# Zdhhc13, Palmitoyltransferase ZDHHC13 in Mus musculus

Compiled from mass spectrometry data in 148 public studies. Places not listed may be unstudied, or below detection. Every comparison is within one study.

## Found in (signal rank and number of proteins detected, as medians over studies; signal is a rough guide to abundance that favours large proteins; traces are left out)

- blood myeloid cells — no. 100 of 6000 (1 study)
- colon epithelium (Mus musculus with Citrobacter rodentium) — no. 830 of 6300 (1 study)
- intestinal epithelial cells — no. 1200 of 7300 (1 study)
- colon epithelial cells — no. 1200 of 5800 (4 studies, 1100 to 1300)
- round spermatids — no. 1600 of 6100 (2 studies, 1500 to 1600)
- gastric epithelial cells — no. 1400 of 4400 (1 study)
- B16-F10 cells — no. 1900 of 7400 (1 study)
- immortalized macrophages — no. 1600 of 4900 (1 study)
- colon — no. 2100 of 8200 (4 studies, 1900 to 2600)
- E0771 cells — no. 1900 of 6000 (1 study)
- Paneth cells (Mus musculus with Salmonella enterica) — no. 1700 of 4600 (1 study)
- full-grown oocytes — no. 1700 of 4200 (1 study)
- Paneth cells — no. 1800 of 4600 (1 study)
- large intestine — no. 2200 of 7300 (1 study)
- small intestine epithelium — no. 2000 of 4900 (1 study)
- spermatocytes — no. 2400 of 7000 (1 study)
- colon (Mus musculus with Citrobacter rodentium) — no. 2100 of 4700 (1 study)
- spinal cord macrophages — no. 2900 of 8400 (1 study)
- proximal colon — no. 2500 of 5900 (1 study)
- IMG microglial cells — no. 2900 of 7700 (2 studies, 2700 to 3000)
- liver-recruited macrophages — no. 2300 of 4600 (1 study)
- B cells — no. 2500 of 5500 (2 studies, 2400 to 2500)
- podocytes — no. 2900 of 7400 (1 study)
- testis — no. 2900 of 7200 (5 studies, 2300 to 3200)
- distal colon — no. 2700 of 6000 (1 study)
- activated CD4+ T cells — no. 2400 of 4600 (2 studies, 1900 to 2900)
- bone marrow-derived macrophages — no. 2800 of 6400 (4 studies, 1900 to 4100)
- pancreatic islets — no. 3000 of 7200 (4 studies, 2300 to 4200)
- bone marrow inflammatory monocytes — no. 2900 of 6700 (1 study)
- GT1-7 cells — no. 2200 of 3700 (1 study)
- KPK cells — no. 2200 of 3700 (1 study)
- intestine — no. 3300 of 8000 (1 study)
- mini-oocytes — no. 2800 of 6000 (1 study)
- intestinal organoids — no. 2700 of 5300 (2 studies, 2600 to 2800)
- macrophages — no. 2800 of 5500 (2 studies, 2500 to 3000)
- small intestine — no. 2900 of 6000 (2 studies)
- Th17 cells — no. 3000 of 6000 (1 study)
- Hoxb8-derived macrophages — no. 2900 of 5100 (2 studies, 2800 to 2900)
- immortalized bone marrow-derived macrophages — no. 3100 of 5700 (2 studies, 2200 to 3900)
- spermatogonia — no. 3500 of 7300 (1 study)
- mIMCD3 cells — no. 3000 of 5400 (1 study)
- embryo — no. 3000 of 5400 (2 studies, 2300 to 3700)
- tenocytes — no. 3300 of 6200 (1 study)
- KP-1 cells — no. 2500 of 3600 (1 study)
- thymus — no. 3700 of 8000 (1 study)
- kidney glomerulus — no. 3900 of 8800 (1 study)
- primary myoblasts — no. 3000 of 5000 (2 studies, 2600 to 3400)
- MutuDC cells — no. 3400 of 6400 (1 study)
- C2C12 cells — no. 3500 of 6100 (2 studies, 3100 to 3900)
- γδT17 cells — no. 3500 of 6100 (1 study)
- embryonic fibroblasts — no. 3700 of 6900 (10 studies, middle half 3500 to 4200)
- ileum — no. 3500 of 6100 (1 study)
- hematopoietic progenitor cells — no. 3700 of 6600 (1 study)
- pluripotent stem cells — no. 3800 of 7000 (1 study)
- preosteoclasts — no. 3400 of 5600 (1 study)
- activated B cells — no. 4000 of 7800 (2 studies, 3800 to 4200)
- head — no. 3500 of 5800 (1 study)
- calvarial osteoblasts — no. 3200 of 4800 (1 study)
- muscle stem cells — no. 3800 of 6900 (1 study)
- hepatocytes — no. 3900 of 7100 (2 studies, 3700 to 4100)
- bone marrow — no. 4100 of 7600 (2 studies, 3200 to 4900)
- Hepa 1-6 cells — no. 4200 of 7800 (1 study)
- BMA3.1A7 cells — no. 3500 of 5500 (1 study)
- BV-2 cells — no. 4300 of 8100 (1 study)
- lymph node T cells — no. 4000 of 7000 (1 study)
- CD8+ T cells — no. 3900 of 6800 (7 studies, 3700 to 4800)
- brain — no. 4100 of 7400 (1 study)
- cortical neurons — no. 3900 of 6500 (2 studies, 3500 to 4300)
- spleen — no. 4300 of 7800 (2 studies, 3500 to 5000)
- somites — no. 4200 of 7500 (1 study)
- anterior presomitic mesoderm — no. 4200 of 7500 (1 study)
- hepatoma cells — no. 4600 of 8600 (1 study)
- posterior presomitic mesoderm — no. 4300 of 7400 (1 study)
- kidney tubules — no. 3700 of 5600 (1 study)
- RAW264.7 cells — no. 3800 of 5700 (2 studies, 3500 to 4100)
- Th2 cells — no. 4300 of 7200 (1 study)
- stomach — no. 4400 of 7700 (3 studies, 2800 to 4700)
- gonadal white adipocytes — no. 4500 of 7600 (1 study)
- cultured microglia — no. 4300 of 7000 (1 study)
- microglia — no. 4400 of 7400 (3 studies, 3500 to 6200)
- fibroblasts — no. 4600 of 7900 (1 study)
- embryonic stem cells — no. 4300 of 7000 (4 studies, 2800 to 5000)
- MIN6 cells — no. 4700 of 8300 (1 study)
- J774A.1 cells — no. 4000 of 5900 (1 study)
- blood progenitor cells — no. 4700 of 8300 (1 study)
- kidney — no. 4500 of 7500 (2 studies, 3400 to 5700)
- splenic red pulp macrophages — no. 4200 of 6400 (1 study)
- lung — no. 5100 of 9100 (3 studies, 4400 to 6300)
- liver — no. 5000 of 8700 (2 studies, 4300 to 5800)
- T cells — no. 4500 of 6800 (2 studies, 3900 to 5100)
- CD4+ T cells — no. 4600 of 7200 (4 studies, 3800 to 5200)
- cortical astrocytes — no. 4400 of 6500 (1 study)
- Neuro-2a cells — no. 4700 of 7200 (2 studies, 4300 to 5100)
- retina — no. 5000 of 7300 (1 study)
- ovary — no. 5200 of 7900 (1 study)
- glomeruli — no. 5800 of 9700 (1 study)
- primary neurons — no. 5800 of 9200 (1 study)
- visceral adipose tissue — no. 6000 of 8700 (1 study)
- subcutaneous adipose tissue — no. 6000 of 8700 (1 study)

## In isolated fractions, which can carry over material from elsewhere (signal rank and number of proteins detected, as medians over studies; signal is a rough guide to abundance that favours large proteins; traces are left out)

- splenic dendritic cells, plasma membrane — no. 410 of 1400 (1 study)
- C2C12 cells, nucleus — no. 1300 of 5800 (1 study)
- bone marrow, membranes — no. 2100 of 8500 (1 study)

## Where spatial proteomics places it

- endoplasmic reticulum and golgi apparatus — E14TG2a cells

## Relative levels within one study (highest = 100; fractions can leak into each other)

- large intestine 100, stomach 76, small intestine 65, bone marrow 57, down to gonadal adipose tissue 34

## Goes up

- activated vs naive — primary B cells from mouse lymph nodes — 1.7-fold (n=3)
- LPS and IL-4 (24 h) vs naive — CD19+ B cells sorted from lymph nodes of adult C57BL/6 mice — 1.7-fold (n=3)
- TLR9 ligand added vs none, in wild-type B cells stimulated with anti-IgM and anti-CD40 — splenic CD23+ B cells from mice, purified and stimulated in vitro — 1.6-fold (n=4)
- TLR9 ligand added vs none, in Rock1 knockout B cells stimulated with anti-IgM and anti-CD40 — splenic CD23+ B cells from mice, purified and stimulated in vitro — 1.4-fold (n=4)
- anti-CD40 (40 h) vs naive — B cells purified from lymph nodes of adult C57BL/6 mice — 1.7-fold (n=3)
- anti-CD40 + IL-4 (40 h) vs naive — B cells purified from lymph nodes of adult C57BL/6 mice — 2.2-fold (n=3)
- anti-IgM (40 h) vs naive — B cells purified from lymph nodes of adult C57BL/6 mice — 2.9-fold (n=3)
- anti-IgM + anti-CD40 (40 h) vs naive — B cells purified from lymph nodes of adult C57BL/6 mice — 2.6-fold (n=3); this study has 2 more such comparisons
- Compound 27 Elovl1 inhibitor (7 days) vs vehicle — membrane fraction of bone marrow cells from INR leukemic mice co-cultured with bone marrow endothelial cells — 1.6-fold (n=3)
- CD3/CD28 activation for 24 h vs non-stimulated, empty vector — primary CD4+ T cells from mice transduced with an empty vector — 1.8-fold (n=4)
- CD3/CD28 activation for 48 h vs non-stimulated, empty vector — primary CD4+ T cells from mice transduced with an empty vector — 1.8-fold (n=4)
- wild-type C. rodentium-attached cells (6 dpi) vs uninfected — EpCAM+ colonic epithelial cells sorted from distal colon of C57BL/6 mice — 2.3-fold (n=3)
- CRM12 C. rodentium-attached cells (6 dpi) vs uninfected — EpCAM+ colonic epithelial cells sorted from distal colon of C57BL/6 mice — 2.3-fold (n=3)
- treated vs untreated — distal colon of mice — 1.5-fold (n=8)
- CYLD-deficient vs wild-type, day 3 of reprogramming — mouse embryonic fibroblasts and early iPSC colonies during reprogramming with Yamanaka factors — 1.9-fold (n=3)
- CYLD-deficient vs wild-type, day 4 of reprogramming — mouse embryonic fibroblasts and early iPSC colonies during reprogramming with Yamanaka factors — 2.1-fold (n=3)
- epiblast-like cells (48 h differentiation) vs naive embryonic stem cells, both wild type — epiblast-like cells differentiated for 48 h from mouse J1 embryonic stem cells vs naive mouse J1 embryonic stem cells cultured in 2i/LIF — 6-fold (n=3)
- wild-type Citrobacter rodentium infection vs uninfected — intestinal epithelial cells isolated from the colon of mice — 1.6-fold (n=2)
- postnatal day 15 vs day 10 — oocytes isolated from mouse ovaries — 1.6-fold (n=6)
- beta-cell Vps41 knockout vs floxed control — pancreatic islets of female mice — 2-fold (n=3)
- zygotene vs leptotene spermatocytes — sorted male germ cells from mouse testis — 3-fold (n=3)

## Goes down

- 4 weeks vs 1 week of age — kidney of C57BL/6J mice — quantified only in 1 week (n=10)
- lanifibranor (30 mg/kg, 21 days) vs vehicle — liver of female Lal-/- (lysosomal acid lipase-deficient) mice — 2.1-fold (n=4)
- 4F mini-oocytes (day 21) vs in vivo fully grown oocytes — oocyte-like cells (mini-oocytes) induced in culture from mouse embryonic stem cells vs fully grown oocytes collected from ovaries of mice — 2.5-fold (n=3)
- morula vs 8-cell embryo — mouse oocytes and preimplantation embryos — 1.9-fold (n=3)
- postnatal day 5 vs day 2 — oocytes isolated from mouse ovaries — 2.7-fold (n=6)

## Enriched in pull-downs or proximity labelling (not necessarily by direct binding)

- PSD95 intrabody-TurboID vs control TurboID, AppNL-G-F mice, 6 months — biotinylated proteins captured from hippocampal CA1 pyramidal neurons of mice — quantified only in APP 6m PSD95 (n=4)
- hydroxylamine-treated vs no-hydroxylamine control, untreated cells — acyl-biotin exchange pull-downs from immortalized mouse bone marrow-derived macrophages — quantified only in untreated HA+ (n=3)
- hydroxylamine-treated vs no-hydroxylamine control, LPS-stimulated cells — acyl-biotin exchange pull-downs from immortalized mouse bone marrow-derived macrophages — quantified only in LPS HA+ (n=3)
- LysoTag (L+) lysosome IP vs control (L-) IP — lysosome immunoprecipitates from liver of adult mice — 33-fold (n=3)
- FLAG-Egr1-uORF pull-down vs NIF control pull-down, without cLTP — anti-FLAG pull-downs from cultured mouse primary neurons — 2.5-fold (n=3)
- FLAG-Egr1-uORF pull-down vs NIF control pull-down, with 1 h cLTP — anti-FLAG pull-downs from cultured mouse primary neurons — 2.2-fold (n=3)

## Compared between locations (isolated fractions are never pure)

- MoVes vs small EVs — extracellular vesicles from mouse 4T1 breast cancer cells — 1.8-fold lower (n=3)
- pDC vs cDC2 — Mus musculus — 1.6-fold higher (n=4)